**SMC1A – Uncharacterized protein in Gallus gallus [A0A3Q2U278]**

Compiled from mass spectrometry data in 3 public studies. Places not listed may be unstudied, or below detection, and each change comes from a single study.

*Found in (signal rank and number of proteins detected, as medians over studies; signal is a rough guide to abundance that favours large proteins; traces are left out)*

* midbrain  #1800 of 5800 (1 study)
* bursa of Fabricius (Gallus gallus with Reticuloendotheliosis virus)  #2700 of 5600 (1 study)
* chondrogenic micromass culture  #3400 of 5900 (1 study)

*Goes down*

* chondrogenic micromass cultures from chicken embryonic limb bud chondroprogenitor cells; day 15 vs day 1 of chondrogenic culture: 7.9x (n=3)
* chondrogenic micromass cultures from chicken embryonic limb bud chondroprogenitor cells; day 6 vs day 1 of chondrogenic culture: 9.7x (n=3)